**MYST/Esa1 associated factor 6 (MEAF6), Chlorocebus sabaeus**

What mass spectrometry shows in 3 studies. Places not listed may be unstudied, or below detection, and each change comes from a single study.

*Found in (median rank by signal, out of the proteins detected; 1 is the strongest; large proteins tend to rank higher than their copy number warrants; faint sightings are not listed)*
  COS-7 cells: no. 3300 of 7900 (1 study)
  Vero E6 cells: no. 3100 of 5100 (2 studies, 2100 to 4000)
  Vero E6 cells (Chlorocebus sabaeus with Severe acute respiratory syndrome coronavirus 2): no. 4100 of 6100 (1 study)